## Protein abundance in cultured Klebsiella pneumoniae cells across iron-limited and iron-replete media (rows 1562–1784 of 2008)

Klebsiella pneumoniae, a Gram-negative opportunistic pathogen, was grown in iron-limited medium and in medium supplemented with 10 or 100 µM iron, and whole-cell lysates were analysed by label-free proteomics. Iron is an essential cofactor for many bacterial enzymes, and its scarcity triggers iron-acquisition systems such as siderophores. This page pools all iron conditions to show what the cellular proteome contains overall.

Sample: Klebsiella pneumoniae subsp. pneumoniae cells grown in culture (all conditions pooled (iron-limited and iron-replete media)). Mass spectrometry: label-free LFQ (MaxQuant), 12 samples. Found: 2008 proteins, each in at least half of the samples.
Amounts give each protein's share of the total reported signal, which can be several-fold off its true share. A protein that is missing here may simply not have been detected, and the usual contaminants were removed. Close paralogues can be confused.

| rank | gene name | name | share (ppm) |
| --- | --- | --- | --- |
| 1562 | paaX | Transcriptional repressor for phenylacetic acid degradation | 22 |
| 1563 | ssuA | Putative aliphatic sulfonates-binding protein | 22 |
| 1564 | alr | Alanine racemase | 21 |
| 1565 | ftsL | Cell division protein FtsL | 21 |
| 1566 | pabB | Aminodeoxychorismate synthase component 1 | 21 |
| 1567 | modE | Molybdate uptake regulatory protein | 21 |
| 1568 | moaC | Cyclic pyranopterin monophosphate synthase | 21 |
| 1569 | ureG | Urease accessory protein UreG | 21 |
| 1570 | KPN_00579 | ABC-type dipeptide transporter | 21 |
| 1571 | cpdB | 2',3'-cyclic-nucleotide 2'-phosphodiesterase/3'-nucleotidase | 21 |
| 1572 | yeaZ | tRNA threonylcarbamoyladenosine biosynthesis protein TsaB | 21 |
| 1573 | rnfG | Ion-translocating oxidoreductase complex subunit G | 21 |
| 1574 | ydcP | Protease | 21 |
| 1575 | KPN_03868 | Iron-containing alcohol dehydrogenase | 21 |
| 1576 | fadA | 3-ketoacyl-CoA thiolase | 21 |
| 1577 | dsbB | Disulfide bond formation protein B | 21 |
| 1578 | KPN78578_12740 | UPF0283 membrane protein KPN78578_12740 | 21 |
| 1579 | KPN_03003 | Carboxymuconolactone decarboxylase-like domain-containing protein | 21 |
| 1580 | eutB | Ethanolamine ammonia-lyase large subunit | 21 |
| 1581 | ybhA | Phosphatase | 21 |
| 1582 | KPN78578_21580 | Putative double-stranded DNA mimic protein KPN78578_21580 | 21 |
| 1583 | KPN_04022 | Zinc-type alcohol dehydrogenase-like protein | 21 |
| 1584 | hscB | Co-chaperone protein HscB | 20 |
| 1585 | acyP | Acylphosphatase | 20 |
| 1586 | phoB | Phosphate regulon transcriptional regulatory protein PhoB | 20 |
| 1587 | ybjD | Conserved protein, nucleotide triphosphate hydrolase domain | 20 |
| 1588 | KPN_00850 | Anaerobic C4-dicarboxylate transporter | 20 |
| 1589 | nsrR | HTH-type transcriptional repressor NsrR | 20 |
| 1590 | yceG | Endolytic murein transglycosylase | 20 |
| 1591 | galM | Aldose 1-epimerase | 20 |
| 1592 | ypfJ | Neutral zinc metallopeptidase | 20 |
| 1593 | KPN_01486 | Outer membrane efflux protein | 20 |
| 1594 | galR | HTH-type transcriptional regulator GalR | 20 |
| 1595 | ybbL | ATP-binding component of a transport system | 20 |
| 1596 | yneI | Aldehyde dehydrogenase | 20 |
| 1597 | creA | Protein CreA | 20 |
| 1598 | narJ | Nitrate reductase molybdenum cofactor assembly chaperone NarJ | 20 |
| 1599 | nqrA | Na(+)-translocating NADH-quinone reductase subunit A | 20 |
| 1600 | hemN | Coproporphyrinogen-III oxidase | 19 |
| 1601 | KPN_03251 | Transcriptional regulator | 19 |
| 1602 | ycbC | Envelope biogenesis factor ElyC | 19 |
| 1603 | KPN78578_05520 | Putative glutamate--cysteine ligase 2 | 19 |
| 1604 | ygiG | 7,8-dihydroneopterin aldolase | 19 |
| 1605 | uxuA | Mannonate dehydratase | 19 |
| 1606 | KPN_01862 | ADP/GDP-polyphosphate phosphotransferase | 19 |
| 1607 | mdtA | Multidrug resistance protein MdtA | 19 |
| 1608 | secE | Protein translocase subunit SecE | 19 |
| 1609 | KPN_03099 | Transcriptional regulator | 19 |
| 1610 | nuoK | NADH-quinone oxidoreductase subunit K | 19 |
| 1611 | trkA | Trk system potassium uptake protein TrkA | 19 |
| 1612 | yabJ | ATP-binding component of a transport system | 19 |
| 1613 | hemA | Glutamyl-tRNA reductase | 19 |
| 1614 | rpoS | RNA polymerase sigma factor RpoS | 19 |
| 1615 | yjjA | Outer membrane protein | 19 |
| 1616 | tusB | Protein TusB | 19 |
| 1617 | cpxP | Periplasmic repressor of cpx regulon by interaction with CpxA | 19 |
| 1618 | yhhW | Quercetin 2,3-dioxygenase | 19 |
| 1619 | mrdB | Peptidoglycan glycosyltransferase MrdB | 19 |
| 1620 | dmsA | Anaerobic dimethyl sulfoxide (DMSO) reductase, subunit A | 19 |
| 1621 | yabF | Glutathione-regulated potassium-efflux system ancillary protein | 19 |
| 1622 | cysG2 | Siroheme synthase 2 | 19 |
| 1623 | KPN_01843 | DUF2543 family protein | 19 |
| 1624 | KPN_03295 | Acyltransferase domain | 19 |
| 1625 | dnaE | DNA polymerase III subunit alpha | 18 |
| 1626 | ydjQ | Excinuclease cho | 18 |
| 1627 | ybbA | Uncharacterized ABC transporter ATP-binding protein YbbA | 18 |
| 1628 | ydgJ | Hypothetical oxidoreductase | 18 |
| 1629 | rlmH | Ribosomal RNA large subunit methyltransferase H | 18 |
| 1630 | selA | L-seryl-tRNA(Sec) selenium transferase | 18 |
| 1631 | KPN_04560 | Arginine-binding periplasmic protein | 18 |
| 1632 | tusA | Sulfur carrier protein TusA | 18 |
| 1633 | ispA | Geranyltranstransferase (Farnesyldiphosphate synthase) | 18 |
| 1634 | ybgC | Acyl-CoA thioester hydrolase YbgC | 18 |
| 1635 | dedA | Integral membrane protein | 18 |
| 1636 | yhjK | Protein yhjK | 18 |
| 1637 | yjaB | Acyltransferase | 18 |
| 1638 | yhiN | Oxidoreductase with FAD/NAD(P)-binding domain | 18 |
| 1639 | pduC | Propanediol utilization: dehydratase, large subunit | 18 |
| 1640 | dnaC | Replicative helicase loader DnaC | 18 |
| 1641 | ftsQ | Cell division protein FtsQ | 18 |
| 1642 | yaeL | Zinc metalloprotease | 18 |
| 1643 | manY | PTS enzyme IIC, mannose-specific | 18 |
| 1644 | dgt | Deoxyguanosinetriphosphate triphosphohydrolase | 17 |
| 1645 | slmA | Nucleoid occlusion factor SlmA | 17 |
| 1646 | KPN_02522 | histidine kinase | 17 |
| 1647 | yniB | Transmembrane protein | 17 |
| 1648 | bcsC | cellulase | 17 |
| 1649 | fic | protein adenylyltransferase | 17 |
| 1650 | KPN_pKPN3p05996 | HTH cro/C1-type domain-containing protein | 17 |
| 1651 | livM | High-affinity branched-chain amino acid transport | 17 |
| 1652 | ycbB | Amidase | 17 |
| 1653 | recB | RecBCD enzyme subunit RecB | 17 |
| 1654 | pldB | Lysophospholipase L2 | 17 |
| 1655 | KPN_02051 | Uncharacterized protein | 17 |
| 1656 | rbn | Ribonuclease BN | 17 |
| 1657 | arnT | Undecaprenyl phosphate-alpha-4-amino-4-deoxy-L-arabinose arabinosyl transferase | 17 |
| 1658 | KPN_00512 | Bacterial regulatory protein, LacI | 17 |
| 1659 | uvrY | Response regulator UvrY | 17 |
| 1660 | prkB | Phosphoribulokinase | 17 |
| 1661 | pldA | Phospholipase A1 | 17 |
| 1662 | dut | Deoxyuridine 5'-triphosphate nucleotidohydrolase | 16 |
| 1663 | pdxY | Pyridoxal kinase PdxY | 16 |
| 1664 | yhhY | Acyltransferase | 16 |
| 1665 | KPN_00555 | Regulatory protein | 16 |
| 1666 | lsrF | 3-hydroxy-5-phosphonooxypentane-2,4-dione thiolase | 16 |
| 1667 | KPN_02188 | Lipid/polyisoprenoid-binding YceI-like domain-containing protein | 16 |
| 1668 | KPN_02226 | Uncharacterized protein | 16 |
| 1669 | KPN_04032 | Carboxymuconolactone decarboxylase-like domain-containing protein | 16 |
| 1670 | uppS | Ditrans,polycis-undecaprenyl-diphosphate synthase ((2E,6E)-farnesyl-diphosphate specific) | 16 |
| 1671 | KPN_04028 | GDP-mannose pyrophosphatase | 16 |
| 1672 | ydcF | DUF218 domain-containing protein | 16 |
| 1673 | yhcS | Transcriptional regulator (LysR family) | 16 |
| 1674 | KPN_01653 | Cell division ATP-binding protein FtsE | 16 |
| 1675 | yigN | DNA recombination protein RmuC | 16 |
| 1676 | trmD | tRNA (guanine-N(1)-)-methyltransferase | 16 |
| 1677 | ycfW | Kinase | 16 |
| 1678 | sbmC | DNA gyrase inhibitor | 16 |
| 1679 | malK | ATP-binding component of transport system for maltose | 16 |
| 1680 | ycfS | Enzyme | 15 |
| 1681 | yojI | ATP-binding component of a transport system | 15 |
| 1682 | yieP | Transcriptional regulator | 15 |
| 1683 | hda | DnaA regulatory inactivator Hda | 15 |
| 1684 | KPN_00424 | Transcriptional repressor RcnR | 15 |
| 1685 | KPN_03077 | Repressor of galETK operon | 15 |
| 1686 | KPN_01614 | Transcriptional regulator | 15 |
| 1687 | wabG | Glucuronic acid transferase | 15 |
| 1688 | cadA | lysine decarboxylase | 15 |
| 1689 | ybjS | Dehydrogenase, NAD(P)-binding | 15 |
| 1690 | celA | PEP-dependent phosphotransferase enzyme IV | 15 |
| 1691 | bioF | 8-amino-7-oxononanoate synthase | 15 |
| 1692 | KPN_02097 | ABC transporter | 15 |
| 1693 | rimP | Ribosome maturation factor RimP | 15 |
| 1694 | yjgM | Acyltransferase | 15 |
| 1695 | KPN_02098 | Putative glutamine transport system permease protein GlnP | 15 |
| 1696 | yecE | DUF72 domain-containing protein | 15 |
| 1697 | mazG | Nucleoside triphosphate pyrophosphohydrolase | 15 |
| 1698 | panD | Aspartate 1-decarboxylase | 15 |
| 1699 | yfhJ | Protein IscX | 15 |
| 1700 | KPN_00891 | Phosphate regulon transcriptional regulatory protein PhoB | 14 |
| 1701 | nudL | Uncharacterized Nudix hydrolase NudL | 14 |
| 1702 | ilvY | Positive regulator for ilvC | 14 |
| 1703 | nudK | GDP-mannose pyrophosphatase | 14 |
| 1704 | proV | Quaternary amine transport ATP-binding protein | 14 |
| 1705 | pabC | Aminodeoxychorismate lyase | 14 |
| 1706 | yojL | FAD:protein FMN transferase | 14 |
| 1707 | fldB | Flavodoxin | 14 |
| 1708 | sufE | Cysteine desulfuration protein SufE | 14 |
| 1709 | ybjI | Conserved protein, phophatase-like domain | 14 |
| 1710 | sufS | Cysteine desulfurase | 14 |
| 1711 | pagP | Lipid A acyltransferase PagP | 14 |
| 1712 | wecF | TDP-N-acetylfucosamine:lipid II N-acetylfucosaminyltransferase | 14 |
| 1713 | ureC | Urease subunit alpha | 14 |
| 1714 | cueR | HTH-type transcriptional regulator CueR | 14 |
| 1715 | apbA | 2-dehydropantoate 2-reductase | 14 |
| 1716 | yqjI | Transcription regulator PadR N-terminal domain-containing protein | 14 |
| 1717 | yggJ | Ribosomal RNA small subunit methyltransferase E | 14 |
| 1718 | ybbO | Short chain dehydrogenase | 14 |
| 1719 | ansP | L-asparagine permease | 14 |
| 1720 | sbcB | Exodeoxyribonuclease I | 14 |
| 1721 | tdk | Thymidine kinase | 14 |
| 1722 | yeaC | YeaC family protein | 13 |
| 1723 | KPN_02240 | Albicidin resistance protein | 13 |
| 1724 | yoaE | Transmembrane protein | 13 |
| 1725 | malM | Periplasmic protein of mal regulon | 13 |
| 1726 | yjgB | alcohol dehydrogenase (NADP(+)) | 13 |
| 1727 | rsmF | Ribosomal RNA small subunit methyltransferase F | 13 |
| 1728 | uvrC | UvrABC system protein C | 13 |
| 1729 | lacI | Lactose operon repressor | 13 |
| 1730 | pnuC | Nicotinamide riboside transporter PnuC | 13 |
| 1731 | ycjI | Murein peptide amidase A | 13 |
| 1732 | KPN_02049 | 4-oxalocrotonate tautomerase | 13 |
| 1733 | flk | Flagellar assembly protein | 13 |
| 1734 | hslJ | Heat shock protein hslJ | 13 |
| 1735 | nudI | Nucleoside triphosphatase NudI | 13 |
| 1736 | nhaB | Na(+)/H(+) antiporter NhaB | 13 |
| 1737 | yihE | Stress response kinase A | 13 |
| 1738 | ypdB | 2-component transcriptional regulator | 13 |
| 1739 | yciH | Uncharacterized protein YciH | 13 |
| 1740 | yeaT | Transcriptional regulator (LysR family) | 13 |
| 1741 | dtd | D-aminoacyl-tRNA deacylase | 13 |
| 1742 | gudD | Glucarate dehydratase | 13 |
| 1743 | rlmF | Ribosomal RNA large subunit methyltransferase F | 13 |
| 1744 | mglB | D-galactose/methyl-galactoside binding periplasmic protein MglB | 13 |
| 1745 | KPN_02141 | Iron-sulfur cluster assembly scaffold protein | 13 |
| 1746 | nuoN | NADH-quinone oxidoreductase subunit N | 13 |
| 1747 | barA | histidine kinase | 13 |
| 1748 | yiiM | MOSC domain-containing protein | 13 |
| 1749 | entB | Enterobactin synthase component B | 13 |
| 1750 | KPN_02570 | Hypothetical acetyltransferase | 13 |
| 1751 | KPN_03643 | Regulatory protein, gntR family | 12 |
| 1752 | KPN78578_25810 | UPF0352 protein KPN78578_25810 | 12 |
| 1753 | yajF | Possible NAGC-like transcriptional regulator | 12 |
| 1754 | yjiA | Synthesis protein | 12 |
| 1755 | phnB | Glyoxalase/fosfomycin resistance/dioxygenase domain-containing protein | 12 |
| 1756 | rmlB | dTDP-glucose 4,6-dehydratase | 12 |
| 1757 | ybiO | Transport protein | 12 |
| 1758 | ybaP | Ligase | 12 |
| 1759 | artQ | Arginine ABC transporter permease protein ArtQ | 12 |
| 1760 | speC | ornithine decarboxylase | 12 |
| 1761 | truA | tRNA pseudouridine synthase A | 12 |
| 1762 | ydjN | Bifunctional putative transport protein/putative kinase | 12 |
| 1763 | yhdP | YhdP central domain-containing protein | 12 |
| 1764 | yqgF | Putative pre-16S rRNA nuclease | 12 |
| 1765 | yegD | Heat shock protein | 12 |
| 1766 | dam | Site-specific DNA-methyltransferase (adenine-specific) | 12 |
| 1767 | nfsA | Oxygen-insensitive NADPH nitroreductase | 12 |
| 1768 | KPN_02023 | ATP-binding protein of oligopeptide ABC transport system | 12 |
| 1769 | yciM | Lipopolysaccharide assembly protein B | 12 |
| 1770 | ispE | 4-diphosphocytidyl-2-C-methyl-D-erythritol kinase | 12 |
| 1771 | plsX | Phosphate acyltransferase | 12 |
| 1772 | trmH | tRNA (guanosine(18)-2'-O)-methyltransferase | 12 |
| 1773 | yeiE | Transcriptional regulator (LysR familiy) | 12 |
| 1774 | KPN_03307 | DUF1349 domain-containing protein | 12 |
| 1775 | KPN_01703 | Pentose kinase | 12 |
| 1776 | ygdL | tRNA threonylcarbamoyladenosine dehydratase | 12 |
| 1777 | sapD | Peptide transport protein (ABC superfamily, atp_bind) | 12 |
| 1778 | yeiQ | Mannitol dehydrogenase | 12 |
| 1779 | dnaT | Replication restart protein DnaT | 12 |
| 1780 | sbmA | Microcin B17 transport protein (ABC superfamily, atp_bind and membrane) | 12 |
| 1781 | rstA | Response regulator (Activator) in two-component regulatory system with RstB (OmpR family) | 12 |
| 1782 | yecG | Universal stress protein | 12 |
| 1783 | KPN_01801 | Binding-protein-dependent transport systems inner membrane component | 12 |
| 1784 | eutC | Ethanolamine ammonia-lyase small subunit | 11 |